Mus musculus Brip1os, 4632419I22Rik protein [Q6NXM5]

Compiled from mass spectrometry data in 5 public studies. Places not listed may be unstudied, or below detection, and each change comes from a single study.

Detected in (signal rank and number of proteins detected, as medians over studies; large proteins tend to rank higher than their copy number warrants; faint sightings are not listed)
  CD8+ T cells — rank 4800 of 7900 (1 study)
  lung — rank 6200 of 9700 (1 study)

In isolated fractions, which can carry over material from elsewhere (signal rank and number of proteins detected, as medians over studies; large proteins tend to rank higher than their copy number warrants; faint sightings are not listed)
  M1 myeloid leukemia cells, cell surface — rank 140 of 800 (1 study)

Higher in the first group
  TLR9 ligand added vs none, in Rock1 knockout B cells stimulated with anti-IgM and anti-CD40, in splenic CD23+ B cells from mice, purified and stimulated in vitro: 1.3-fold (n=4)

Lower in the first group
  liver-specific Uox knockout vs control, in kidney of mice with hepatocyte-specific Uox deletion and control mice: 1.6-fold (n=6)